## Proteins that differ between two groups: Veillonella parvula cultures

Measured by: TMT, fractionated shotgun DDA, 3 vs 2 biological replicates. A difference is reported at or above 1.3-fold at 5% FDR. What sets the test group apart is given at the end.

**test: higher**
M20 family metallopeptidase (RDV51_02445) [A0AB38YQC1]: 3x, q=0.003; Argininosuccinate synthase (argG) [A0AB38YN28]: 2.8x, q=0.002; Basic amino acid ABC transporter substrate-binding protein (RDV51_05370) [A0AB38YLT6]: 2.4x, q=0.001; Argininosuccinate lyase (argH) [A0AB38YN74]: 2.2x, q=0.003; TOBE domain-containing protein (KHZ90_03600) [A0A100YN32]: 2x, q=0.0004; N-acetyl-gamma-glutamyl-phosphate reductase (argC) [A0AB38YQF3]: 2x, q=0.003; SUF system NifU family Fe-S cluster assembly protein (KHZ90_01465) [A0A134C771]: 2x, q=0.02; S-adenosylmethionine decarboxylase proenzyme (speD) [A0AB38YQZ2]: 2x, q=0.02; Guanine deaminase (guaD) [A0AB38YMH4]: 1.9x, q=0.0002; Amino acid ABC transporter permease (RDV51_05365) [A0AB38YLR3]: 1.9x, q=0.0004; Amino acid ABC transporter ATP-binding protein (RDV51_05360) [A0AB38YLN0]: 1.8x, q=0.002; CsbD family protein (KHZ90_04170) [A0A418PKY5]: 1.8x, q=0.006; Cold shock domain-containing protein (KHZ90_02640) [A0A134C717]: 1.8x, q=0.0005; Ketol-acid reductoisomerase (NADP(+)) (ilvC) [A0A100YNI9]: 1.7x, q=0.01; Aspartate aminotransferase family protein (RDV51_02465) [A0AB38YQP6]: 1.7x, q=0.001; MetQ/NlpA family ABC transporter substrate-binding protein (RDV51_01075) [A0AB38YQ08]: 1.7x, q=0.01; Aminohydrolase SsnA (ssnA) [A0AB38YRA2]: 1.6x, q=0.0005; Tetratricopeptide repeat protein (RDV51_09360) [A0AB38YNS6]: 1.6x, q=0.005; Dihydroxy-acid dehydratase (ilvD) [A0AB38YMU0]: 1.6x, q=0.02.
Nitrite/sulfite reductase (RDV51_08410) [A0AB38YNC8]: 1.6x, q=0.002; Nitric-oxide reductase large subunit (KHZ90_10185) [A0A100YNM6]: 1.5x, q=0.004; Ribosome maturation factor RimP (rimP) [A0A117J273]: 1.5x, q=0.001; Selenate reductase (RDV51_02645) [A0AB38YRT4]: 1.5x, q=0.005; Ribosome-binding factor A (rbfA) [A0A100YND4]: 1.5x, q=0.003; Ornithine carbamoyltransferase (argF) [A0AB38YRL8]: 1.5x, q=0.05; Universal stress protein (KHZ90_04260) [A0A134C098]: 1.5x, q=0.001; threonine ammonia-lyase (ilvA) [A0AB38YMT1]: 1.5x, q=0.01; Helix-turn-helix transcriptional regulator (RDV51_02615) [A0AB38YQ81]: 1.5x, q=0.004; Small ribosomal subunit protein bS18 (rpsR) [A0A134C064]: 1.5x, q=0.003; Sugar ABC transporter ATP-binding protein (RDV51_00350) [A0AB38YPE5]: 1.4x, q=0.002; NfeD family protein (RDV51_01510) [A0AB38YPW1]: 1.4x, q=0.04; Carbamate kinase (arcC) [A0A413EBA0]: 1.4x, q=0.002; Class I SAM-dependent methyltransferase (RDV51_01400) [A0AB38YQP3]: 1.4x, q=0.003; ATP-dependent zinc metalloprotease FtsH (ftsH) [A0AB38YMN9]: 1.4x, q=0.04; Ribonuclease R (rnr) [A0AB38YRF5]: 1.4x, q=0.001; Ribosome hibernation promoting factor (raiA) [A0AB38YLE4]: 1.4x, q=0.004; ESPR-type extended signal peptide-containing protein (RDV51_09990) [A0AB38YP63]: 1.4x, q=0.003; Pyruvate:ferredoxin (Flavodoxin) oxidoreductase (nifJ) [A0AB38YMP5]: 1.4x, q=0.002.
D-ribose pyranase (rbsD) [A0A413EE63]: 1.4x, q=0.02; Large ribosomal subunit protein uL16 (rplP) [A0A100YNL0]: 1.3x, q=0.003; LicD family protein (RDV51_09940) [A0AB38YP91]: 1.3x, q=0.03; Dipeptide/oligopeptide/nickel ABC transporter ATP-binding protein (oppF_2) [A0A6N3B150]: 1.3x, q=0.05; Acetolactate synthase (ilvB) [A0AB38YMI8]: 1.3x, q=0.03; DUF4367 domain-containing protein (RDV51_00150) [A0AB38YPE1]: 1.3x, q=0.03; Fumarate hydratase (KHZ90_07345) [A0A100YNN4]: 1.3x, q=0.004; Metal ABC transporter ATP-binding protein (RDV51_00975) [A0AB38YPM4]: 1.3x, q=0.003; Knotted carbamoyltransferase YgeW (ygeW) [A0AB38YQT1]: 1.3x, q=0.003; Fe-S-containing hydro-lyase (KHZ90_07350) [A0A100YNP8]: 1.3x, q=0.003; tRNA (N(6)-L-threonylcarbamoyladenosine(37)-C(2))-methylthiotransferase MtaB (mtaB) [A0AB38YRV3]: 1.3x, q=0.01; Diaminopropionate ammonia-lyase (dpaL) [A0AB38YQS2]: 1.3x, q=0.008; Coproheme decarboxylase (RDV51_00870) [A0AB38YPB7]: 1.3x, q=0.001; Pyruvate carboxylase (RDV51_05580) [A0AB38YLJ0]: 1.3x, q=0.002.

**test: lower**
Prepilin-type N-terminal cleavage/methylation domain-containing protein (RDV51_03630) [A0AB38YR81]: 5x, q=0.0004; Uncharacterized protein (RDV51_03660) [A0AB38YRU1]: 2.3x, q=0.001; Formate acetyltransferase (pflB) [A0AB38YPN3]: 2.2x, q=0.001; N5-carboxyaminoimidazole ribonucleotide mutase (purE) [A0AB38YPX4]: 2.1x, q=0.002; DUF805 domain-containing protein (RDV51_08970) [A0AB38YNM9]: 2x, q=0.003; Citrate lyase alpha chain (citF) [A0AB38YMR0]: 1.9x, q=0.001; DUF3829 domain-containing protein (RDV51_08110) [A0AB38YND6]: 1.9x, q=0.0004; asparaginase (RDV51_01165) [A0AB38YR17]: 1.8x, q=0.001; L(+)-tartrate dehydratase subunit beta (ttdB) [A0AB38YQM8]: 1.8x, q=0.002; Citrate lyase acyl carrier protein (citD) [A0AB38YNA1]: 1.8x, q=0.0004; Phosphoribosylformylglycinamidine cyclo-ligase (purM) [A0AB38YQ94]: 1.7x, q=0.003; L(+)-tartrate dehydratase subunit alpha (ttdA) [A0AB38YQL4]: 1.7x, q=0.003; Dihydroorotate dehydrogenase B (NAD(+)), electron transfer subunit (pyrK) [A0AB38YMF0]: 1.7x, q=0.005; Lactaldehyde reductase (fucO) [A0AB38YNZ6]: 1.7x, q=0.0004; Amidophosphoribosyltransferase (purF) [A0A413EDH1]: 1.7x, q=0.006; DUF3829 domain-containing protein (RDV51_09355) [A0AB38YNV8]: 1.7x, q=0.001; Aldolase/citrate lyase family protein (KHZ90_09325) [A0A100YNH2]: 1.6x, q=0.001; Dihydroorotase (pyrC) [A0A100YN21]: 1.6x, q=0.0006; Respiratory nitrate reductase subunit gamma (narI) [A0A413EDQ5]: 1.6x, q=0.002; Bifunctional purine biosynthesis protein PurH (purH) [A0AB38YQ92]: 1.6x, q=0.003; tRNA (Adenosine(37)-N6)-threonylcarbamoyltransferase complex dimerization subunit type 1 TsaB (tsaB) [A0AB38YRF6]: 1.6x, q=0.002; Aspartate carbamoyltransferase (pyrB) [A0AB38YMU9]: 1.6x, q=0.001.
Ribonuclease P protein component (rnpA) [A0AB38YP87]: 1.5x, q=0.02; S-layer homology domain-containing protein (RDV51_08495) [A0AB38YNA6]: 1.5x, q=0.001; UPF0145 protein KHZ90_05770 (KHZ90_05770) [A0A124EFS8]: 1.5x, q=0.001; Probable nicotinate-nucleotide adenylyltransferase (nadD) [A0AB38YRW1]: 1.5x, q=0.003; Nitroreductase (RDV51_09425) [A0AB38YNK3]: 1.5x, q=0.001; Helix-turn-helix domain-containing protein (RDV51_07210) [A0AB38YNA7]: 1.5x, q=0.03; DNA glycosylase (RDV51_01535) [A0AB38YQ78]: 1.5x, q=0.02; Uncharacterized protein (RDV51_03185) [A0AB38YRK9]: 1.5x, q=0.001; Glycosyl hydrolase family 18 protein (RDV51_04250) [A0AB38YRL9]: 1.5x, q=0.03; SAP domain-containing protein (RDV51_07095) [A0AB38YMM4]: 1.5x, q=0.01; PepSY domain-containing protein (KHZ90_04545) [A0A418PKG8]: 1.5x, q=0.005; Phosphoribosylaminoimidazole-succinocarboxamide synthase (purC) [A0AB38YQ05]: 1.5x, q=0.002; Amino acid ABC transporter substrate-binding protein (RDV51_01280) [A0AB38YPU2]: 1.4x, q=0.001; nitrate reductase (quinone) (RDV51_00885) [A0AB38YPN9]: 1.4x, q=0.001; Nucleoside triphosphate pyrophosphohydrolase (mazG) [A0AB38YQ18]: 1.4x, q=0.01; Phosphoribosylamine--glycine ligase (purD) [A0AB38YQC9]: 1.4x, q=0.005; Lactate utilization protein (RDV51_09130) [A0AB38YNM5]: 1.4x, q=0.006; ABC transporter permease (RDV51_03695) [A0AB38YQZ7]: 1.4x, q=0.006; M48 family metallopeptidase (RDV51_00020) [A0AB38YQC6]: 1.4x, q=0.002; Nitrate reductase subunit beta (narH) [A0AB38YPR0]: 1.4x, q=0.001; Hemagglutinin repeat-containing protein (RDV51_07165) [A0AB38YMT3]: 1.4x, q=0.03; 4-hydroxy-tetrahydrodipicolinate synthase (dapA) [A0AB38YRV1]: 1.4x, q=0.001.
Lipoprotein (RDV51_02825) [A0AB38YQU3]: 1.4x, q=0.005; ABC transporter substrate-binding protein (RDV51_07995) [A0AB38YMT6]: 1.4x, q=0.002; Substrate-binding domain-containing protein (RDV51_01440) [A0AB38YPL3]: 1.3x, q=0.008; Phosphatase (RDV51_06200) [A0AB38YM98]: 1.3x, q=0.003; Phosphoglycerate kinase (pgk) [A0AB38YQR2]: 1.3x, q=0.02; Molybdate ABC transporter substrate-binding protein (modA) [A0A413EDL2]: 1.3x, q=0.002; PadR family transcriptional regulator (KHZ90_03825) [A0A134BXJ8]: 1.3x, q=0.02; DNA topoisomerase (RDV51_06150) [A0AB38YM97]: 1.3x, q=0.006; Uncharacterized protein (KHZ90_07520) [A0A100YN07]: 1.3x, q=0.005; S-layer homology domain-containing protein (RDV51_09985) [A0AB38YNV7]: 1.3x, q=0.002; Asp23/Gls24 family envelope stress response protein (KHZ90_02265) [A0A134BSX1]: 1.3x, q=0.004; DUF389 domain-containing protein (RDV51_08170) [A0AB38YN78]: 1.3x, q=0.04; Molybdopterin molybdenumtransferase (RDV51_02500) [A0AB38YQQ0]: 1.3x, q=0.01; 4,5-DOPA dioxygenase extradiol (ygiD) [A0AB38YNU8]: 1.3x, q=0.03.

What differed: Streptococcus parasanguinis spent medium vs rich medium. Veillonella parvula ferments lactate and other organic acids, which streptococci produce, and it can raise the pH of acidified medium. V. parvula was grown for 24 h either in filter-sterilised medium previously used by Streptococcus parasanguinis or in fresh rich medium (GAM), and whole-cell proteomes were compared. S. parasanguinis is strongly arginolytic, so its spent medium is expected to be depleted of arginine as well as acidified.

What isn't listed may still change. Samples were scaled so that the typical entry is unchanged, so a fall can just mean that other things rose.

Enzymes of arginine biosynthesis (ArgC, ArgG, ArgH and ornithine carbamoyltransferase) rise together with a basic amino acid ABC transporter and guanine deaminase, which releases ammonia when it converts guanine to xanthine. Enzymes of de novo purine synthesis (PurE, PurM, PurF, PurH) and pyrimidine synthesis (PyrB, PyrC, PyrK) fall, as do citrate lyase subunits and L-tartrate dehydratase. Spent medium differs from fresh medium in pH and in many nutrients at once, so single changes cannot be assigned to one cause.